# Plasma lipid changes after a meal in rats on a low-fat control diet (negative ion mode)

Rats maintained on a low-fat control diet were sampled by cardiac puncture either before or after a single meal, and plasma lipids were measured by reversed-phase LC-MS in negative ion mode. After a meal, insulin rises and suppresses the breakdown of fat stores in adipose tissue, which normally supplies free fatty acids to the blood.

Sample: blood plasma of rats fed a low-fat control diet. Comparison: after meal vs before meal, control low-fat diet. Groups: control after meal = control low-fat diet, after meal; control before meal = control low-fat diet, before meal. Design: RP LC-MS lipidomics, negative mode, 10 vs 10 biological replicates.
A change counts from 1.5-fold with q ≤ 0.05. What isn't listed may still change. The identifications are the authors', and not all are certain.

Of 237 compounds tested, 4 were higher and 14 lower in “control after meal” than in “control before meal”.

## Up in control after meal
PE 34:1  2.8-fold
PE 36:2  2.1-fold
SM 34:0;O2  1.7-fold
PE 34:2  1.7-fold

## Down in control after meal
5-HETE  3.9-fold
Eicosapentaenoic acid  3.8-fold
Palmitoleic acid  3.1-fold
Gamma-linolenic acid  2.7-fold
Myristoleic acid  2.6-fold
Linoleic acid  2.5-fold
FA 18:2  2.5-fold
Dihomo-gamma-linolenic acid  2.4-fold
FA 16:2  2.4-fold
FA 20:4  2.3-fold
FA 22:6  2.1-fold
FA 20:2  2-fold
FA 22:4  1.8-fold
LPC 20:3  1.7-fold

Almost all of the decreases are free fatty acids, including palmitoleic, linoleic, gamma-linolenic, arachidonic, eicosapentaenoic and docosahexaenoic acid, consistent with suppressed lipolysis after feeding. A few phosphatidylethanolamines (PE 34:1, PE 36:2, PE 34:2) rise. The size of the response differs markedly between animals, which may reflect how much each one ate.